## Human HEK293T lysate proteins captured by histone H1.2 ubiquitylated at lysine 17 compared with unmodified H1.2

Recombinant human histone H1.2 was mono-ubiquitylated at lysine 17, in its N-terminal tail, using click chemistry. The result is a stable triazole linkage that deubiquitylases cannot cleave. Tagged H1.2 carrying this modification and unmodified tagged H1.2 were each used as bait in pull-downs from HEK293T cell lysate, so the comparison reveals proteins whose binding depends on the attached ubiquitin.

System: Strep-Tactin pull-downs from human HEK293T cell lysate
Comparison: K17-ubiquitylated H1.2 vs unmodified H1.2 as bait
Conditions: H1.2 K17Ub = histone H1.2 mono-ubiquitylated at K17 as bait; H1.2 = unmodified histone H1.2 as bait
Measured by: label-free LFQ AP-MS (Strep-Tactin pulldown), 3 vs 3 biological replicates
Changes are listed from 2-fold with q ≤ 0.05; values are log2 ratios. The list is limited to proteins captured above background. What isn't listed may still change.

Of 1712 proteins compared, 90 were higher and 37 lower in “H1.2 K17Ub” than in “H1.2”.

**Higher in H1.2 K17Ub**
USP15 (Ubiquitin carboxyl-terminal hydrolase 15) [Q9Y4E8]: +9.1, 3/3 agree, q=0.01; HECTD1 (E3 ubiquitin-protein ligase HECTD1) [Q9ULT8]: +7.3, 3/3 agree, q=0.0002; USP24 (Ubiquitin carboxyl-terminal hydrolase 24) [Q9UPU5]: +7.2, 3/3 agree, q=0.002; ARIH1 (E3 ubiquitin-protein ligase ARIH1) [Q9Y4X5]: +6.1, 3/3 agree, q=0.005; RAD18 (E3 ubiquitin-protein ligase RAD18) [Q9NS91]: +5.8, 3/3 agree, q=0.0007; BABAM2 (BRISC and BRCA1-A complex member 2) [Q9NXR7]: +5.8, 3/3 agree, q=0.0007; NISCH (Nischarin) [Q9Y2I1]: +5.5, 3/3 agree, q=0.005; BABAM1 (BRISC and BRCA1-A complex member 1) [Q9NWV8]: +5.4, 3/3 agree, q=0.0001; BRCC3 (Lys-63-specific deubiquitinase BRCC36) [P46736]: +5.0, 3/3 agree, q=0.0001; OLA1 (Obg-like ATPase 1) [Q9NTK5]: +4.9, 3/3 agree, q=0.01; GYS1 (Glycogen [starch] synthase, muscle) [P13807]: +4.8, 3/3 agree, q=0.01; RNF126 (E3 ubiquitin-protein ligase RNF126) [Q9BV68]: +3.7, 3/3 agree, q=0.003; SIRT1 (NAD-dependent protein deacetylase sirtuin-1) [Q96EB6]: +3.7, 3/3 agree, q=0.03; NCS1 (Neuronal calcium sensor 1) [P62166]: +3.4, 3/3 agree, q=0.01; GET3 (ATPase GET3) [O43681]: +3.2, 3/3 agree, q=0.01.
IPO5 (Importin-5) [O00410]: +3.1, 3/3 agree, q=0.02; GPS1 (COP9 signalosome complex subunit 1) [Q13098]: +3.0, 3/3 agree, q=0.001; TUFM (Elongation factor Tu, mitochondrial) [P49411]: +2.9, 3/3 agree, q=0.04; VCP (Transitional endoplasmic reticulum ATPase) [P55072]: +2.9, 3/3 agree, q=0.04; KCMF1 (E3 ubiquitin-protein ligase KCMF1) [Q9P0J7]: +2.8, 3/3 agree, q=0.003; CUL1 (Cullin-1) [Q13616]: +2.8, 3/3 agree, q=0.003; HUWE1 (E3 ubiquitin-protein ligase HUWE1) [Q7Z6Z7]: +2.8, 3/3 agree, q=0.001; USP7 (Ubiquitin carboxyl-terminal hydrolase 7) [Q93009]: +2.8, 3/3 agree, q=0.01; COPS7A (COP9 signalosome complex subunit 7a) [Q9UBW8]: +2.7, 3/3 agree, q=0.001; USP34 (Ubiquitin carboxyl-terminal hydrolase 34) [Q70CQ2]: +2.6, 3/3 agree, q=0.03; CUL4A (Cullin-4A) [Q13619]: +2.6, 3/3 agree, q=0.01; PPIH (Peptidyl-prolyl cis-trans isomerase H) [O43447]: +2.4, 3/3 agree, q=0.04; COPS2 (COP9 signalosome complex subunit 2) [P61201]: +2.3, 3/3 agree, q=0.003; UBR5 (E3 ubiquitin-protein ligase UBR5) [O95071]: +2.3, 3/3 agree, q=0.04; PRPF4 (U4/U6 small nuclear ribonucleoprotein Prp4) [O43172]: +2.3, 3/3 agree, q=0.04.
CCNT2 (Cyclin-T2) [O60583]: +2.3, 3/3 agree, q=0.03; CUL4B (Cullin-4B) [Q13620]: +2.2, 3/3 agree, q=0.005; USP9X (Ubiquitin carboxyl-terminal hydrolase 9X) [Q93008]: +2.2, 3/3 agree, q=0.0008; PPP6C (Serine/threonine-protein phosphatase 6 catalytic subunit) [O00743]: +2.2, 3/3 agree, q=0.004; PRPF3 (U4/U6 small nuclear ribonucleoprotein Prp3) [O43395]: +2.2, 3/3 agree, q=0.03; TUBB4B (Tubulin beta-4B chain) [P68371]: +2.2, 3/3 agree, q=0.001; UBR4 (E3 ubiquitin-protein ligase UBR4) [Q5T4S7]: +2.2, 3/3 agree, q=0.0009; HEXIM1 (Protein HEXIM1) [O94992]: +2.1, 3/3 agree, q=0.04; COPS6 (COP9 signalosome complex subunit 6) [Q7L5N1]: +2.1, 3/3 agree, q=0.005; LSM8 (U6 snRNA-associated Sm-like protein LSm8) [O95777]: +2.0, 3/3 agree, q=0.03; TUBB (Tubulin beta chain) [P07437]: +2.0, 3/3 agree, q=0.001; TUBB2B (Tubulin beta-2B chain) [Q9BVA1]: +2.0, 3/3 agree, q=0.005; COPS4 (COP9 signalosome complex subunit 4) [Q9BT78]: +2.0, 3/3 agree, q=0.005; TUBA1A/TUBA3E (Tubulin alpha-1A chain) [Q71U36]: +1.9, 3/3 agree, q=0.002; COPS5 (COP9 signalosome complex subunit 5) [Q92905]: +1.9, 3/3 agree, q=0.007.
GCDH (Glutaryl-CoA dehydrogenase, mitochondrial) [Q92947]: +1.9, 3/3 agree, q=0.04; CDC16 (Cell division cycle protein 16 homolog) [Q13042]: +1.8, 3/3 agree, q=0.006; ATP5F1C (ATP synthase F(1) complex subunit gamma, mitochondrial) [P36542]: +1.8, 3/3 agree, q=0.01; TUBB4A (Tubulin beta-4A chain) [P04350]: +1.8, 3/3 agree, q=0.007; CRTAP (Cartilage-associated protein) [O75718]: +1.8, 3/3 agree, q=0.02; AGTPBP1 (Cytosolic carboxypeptidase 1) [Q9UPW5]: +1.7, 3/3 agree, q=0.04; TUBB6 (Tubulin beta-6 chain) [Q9BUF5]: +1.7, 3/3 agree, q=0.02; RAD23B (UV excision repair protein RAD23 homolog B) [P54727]: +1.7, 3/3 agree, q=0.02; COPS7B (COP9 signalosome complex subunit 7b) [Q9H9Q2]: +1.7, 3/3 agree, q=0.006; COPS8 (COP9 signalosome complex subunit 8) [Q99627]: +1.6, 3/3 agree, q=0.01; ANAPC2 (Anaphase-promoting complex subunit 2) [Q9UJX6]: +1.6, 3/3 agree, q=0.04; SART3 (Spliceosome associated factor 3, U4/U6 recycling protein) [Q15020]: +1.6, 3/3 agree, q=0.04; PPM1G (Protein phosphatase 1G) [O15355]: +1.6, 3/3 agree, q=0.01; PEX19/DCAF8 (Peroxisomal biogenesis factor 19) [P40855]: +1.6, 3/3 agree, q=0.04; NUP50 (Nuclear pore complex protein Nup50) [Q9UKX7]: +1.6, 3/3 agree, q=0.02.
UBE2O ((E3-independent) E2 ubiquitin-conjugating enzyme) [Q9C0C9]: +1.6, 3/3 agree, q=0.02; TUBB8 (Tubulin beta-8 chain) [Q3ZCM7]: +1.6, 3/3 agree, q=0.01; ZZEF1 (Zinc finger ZZ-type and EF-hand domain-containing protein 1) [O43149]: +1.6, 3/3 agree, q=0.04; H1-1 (Histone H1.1) [Q02539]: +1.6, 3/3 agree, q=0.01; LSM2 (U6 snRNA-associated Sm-like protein LSm2) [Q9Y333]: +1.5, 3/3 agree, q=0.04; TUBA1B (Tubulin alpha-1B chain) [P68363]: +1.5, 3/3 agree, q=0.01; DNAJA2 (DnaJ homolog subfamily A member 2) [O60884]: +1.5, 3/3 agree, q=0.01; ANAPC10 (Anaphase-promoting complex subunit 10) [Q9UM13]: +1.5, 3/3 agree, q=0.02; DNAJA1 (DnaJ homolog subfamily A member 1) [P31689]: +1.4, 3/3 agree, q=0.007; CDC27 (Cell division cycle protein 27 homolog) [P30260]: +1.4, 3/3 agree, q=0.01; SUMO1 (Small ubiquitin-related modifier 1) [P63165]: +1.4, 3/3 agree, q=0.04; ANAPC5 (Anaphase-promoting complex subunit 5) [Q9UJX4]: +1.4, 3/3 agree, q=0.01; ANAPC7 (Anaphase-promoting complex subunit 7) [Q9UJX3]: +1.4, 3/3 agree, q=0.02; RO60 (RNA-binding protein RO60) [P10155]: +1.4, 3/3 agree, q=0.007; SNU13 (NHP2-like protein 1) [P55769]: +1.3, 3/3 agree, q=0.05.
ANAPC1 (Anaphase-promoting complex subunit 1) [Q9H1A4]: +1.3, 3/3 agree, q=0.02; CDC23 (Cell division cycle protein 23 homolog) [Q9UJX2]: +1.3, 3/3 agree, q=0.02; CDC26 (Anaphase-promoting complex subunit CDC26) [Q8NHZ8]: +1.3, 3/3 agree, q=0.04; ANAPC4 (Anaphase-promoting complex subunit 4) [Q9UJX5]: +1.3, 3/3 agree, q=0.02; COPS9 (COP9 signalosome complex subunit 9) [Q8WXC6]: +1.3, 3/3 agree, q=0.05; LSM4 (U6 snRNA-associated Sm-like protein LSm4) [Q9Y4Z0]: +1.2, 3/3 agree, q=0.04; ANAPC16 (Anaphase-promoting complex subunit 16) [Q96DE5]: +1.2, 3/3 agree, q=0.02; HADHB (Trifunctional enzyme subunit beta, mitochondrial) [P55084]: +1.1, 3/3 agree, q=0.03; MDN1 (Midasin) [Q9NU22]: +1.0, 3/3 agree, q=0.05.

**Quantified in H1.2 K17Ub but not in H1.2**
WRNIP1 (ATPase WRNIP1) [Q96S55]: 3/3 replicates; PCYOX1L (Prenylcysteine oxidase 1-like) [Q8NBM8]: 3/3 replicates; DNAJB6 (DnaJ homolog subfamily B member 6) [O75190]: 3/3 replicates; DCUN1D1 (DCN1-like protein 1) [Q96GG9]: 3/3 replicates; PGRMC1 (Membrane-associated progesterone receptor component 1) [O00264]: 3/3 replicates; HERC1 (Probable E3 ubiquitin-protein ligase HERC1) [Q15751]: 3/3 replicates.

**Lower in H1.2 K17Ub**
TOM1L2 (TOM1-like protein 2) [Q6ZVM7]: -5.9, 3/3 agree, q=0.0008; RPRD2 (Regulation of nuclear pre-mRNA domain-containing protein 2) [Q5VT52]: -3.4, 3/3 agree, q=0.009; RECQL5 (ATP-dependent DNA helicase Q5) [O94762]: -3.1, 3/3 agree, q=0.03; RRP9 (U3 small nucleolar RNA-interacting protein 2) [O43818]: -2.9, 3/3 agree, q=0.01; IWS1 (Protein IWS1 homolog) [Q96ST2]: -2.6, 3/3 agree, q=0.02; SAP30BP (SAP30-binding protein) [Q9UHR5]: -2.5, 3/3 agree, q=0.003; RPRD1B (Regulation of nuclear pre-mRNA domain-containing protein 1B) [Q9NQG5]: -2.3, 3/3 agree, q=0.006; MYO6 (Unconventional myosin-VI) [Q9UM54]: -2.1, 3/3 agree, q=0.01.
HLTF (Helicase-like transcription factor) [Q14527]: -2.1, 3/3 agree, q=0.02; CTR9 (RNA polymerase-associated protein CTR9 homolog) [Q6PD62]: -2.0, 3/3 agree, q=0.007; ZRANB2 (Zinc finger Ran-binding domain-containing protein 2) [O95218]: -1.9, 3/3 agree, q=0.02; MRPL14 (Large ribosomal subunit protein uL14m) [Q6P1L8]: -1.8, 3/3 agree, q=0.009; SKIC8 (Superkiller complex protein 8) [Q9GZS3]: -1.8, 3/3 agree, q=0.007; PAF1 (RNA polymerase II-associated factor 1 homolog) [Q8N7H5]: -1.7, 3/3 agree, q=0.007; CCNL1 (Cyclin-L1) [Q9UK58]: -1.7, 3/3 agree, q=0.01; CENPB (Major centromere autoantigen B) [P07199]: -1.7, 3/3 agree, q=0.02.
RPRD1A (Regulation of nuclear pre-mRNA domain-containing protein 1A) [Q96P16]: -1.6, 3/3 agree, q=0.04; MIEF1 (Mitochondrial ribosome and complex I assembly factor AltMIEF1) [L0R8F8]: -1.5, 3/3 agree, q=0.03; CDC73 (Parafibromin) [Q6P1J9]: -1.4, 3/3 agree, q=0.01; SET (Protein SET) [Q01105]: -1.4, 3/3 agree, q=0.03; SENP3 (Sentrin-specific protease 3) [Q9H4L4]: -1.4, 3/3 agree, q=0.04; CCNL2 (Cyclin-L2) [Q96S94]: -1.4, 3/3 agree, q=0.01; INTS7 (Integrator complex subunit 7) [Q9NVH2]: -1.4, 3/3 agree, q=0.04; MRPS12 (Small ribosomal subunit protein uS12m) [O15235]: -1.3, 3/3 agree, q=0.02.
MRM3 (rRNA methyltransferase 3, mitochondrial) [Q9HC36]: -1.3, 3/3 agree, q=0.02; INTS5 (Integrator complex subunit 5) [Q6P9B9]: -1.3, 3/3 agree, q=0.02; ANP32B (Acidic leucine-rich nuclear phosphoprotein 32 family member B) [Q92688]: -1.3, 3/3 agree, q=0.04; LEO1 (RNA polymerase-associated protein LEO1) [Q8WVC0]: -1.3, 3/3 agree, q=0.02; DCAF1 (DDB1- and CUL4-associated factor 1) [Q9Y4B6]: -1.2, 3/3 agree, q=0.007; MRPL54 (Large ribosomal subunit protein mL54) [Q6P161]: -1.2, 3/3 agree, q=0.03; NPM1 (Nucleophosmin) [P06748]: -1.2, 3/3 agree, q=0.01; MRPL12 (Large ribosomal subunit protein bL12m) [P52815]: -1.2, 3/3 agree, q=0.02.
INTS13 (Integrator complex subunit 13) [Q9NVM9]: -1.2, 3/3 agree, q=0.04; IPO7 (Importin-7) [O95373]: -1.1, 3/3 agree, q=0.03; INTS2 (Integrator complex subunit 2) [Q9H0H0]: -1.1, 3/3 agree, q=0.04; MTREX (Exosome RNA helicase MTR4) [P42285]: -1.1, 3/3 agree, q=0.05; MRPL46 (Large ribosomal subunit protein mL46) [Q9H2W6]: -1.1, 3/3 agree, q=0.03.

Proteins gained with the modified bait are mainly ubiquitin-system components. They include the deubiquitylases USP15, USP24 and USP7, the BRCC36-containing BRISC/BRCA1-A module (BABAM1, BABAM2, BRCC3), E3 ligases such as HECTD1, ARIH1 and RAD18, and COP9 signalosome subunits, along with the deacetylase SIRT1. Binding to the PAF1 complex and to RPRD-family proteins is reduced.